Title: EOG090X0C5B – Zinc finger CCCH domain-containing protein 15 in Daphnia magna

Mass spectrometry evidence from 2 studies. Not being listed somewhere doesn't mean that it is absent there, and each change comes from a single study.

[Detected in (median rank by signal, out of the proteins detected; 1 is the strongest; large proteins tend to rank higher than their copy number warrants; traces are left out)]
gut	no. 1200 of 5000 (1 study)
whole organism	no. 1200 of 2300 (1 study)
whole body	no. 1700 of 4400 (1 study)